Felis catus DBI – Acyl-CoA-binding protein

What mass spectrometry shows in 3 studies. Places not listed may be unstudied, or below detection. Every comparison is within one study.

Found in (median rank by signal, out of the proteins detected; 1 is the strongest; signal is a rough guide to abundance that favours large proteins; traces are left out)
- oocytes | rank 150 of 3200 (1 study)
- skeletal muscle | rank 260 of 2100 (1 study)
- connective tissue | rank 310 of 1800 (1 study)
- blood serum | rank 990 of 1600 (1 study)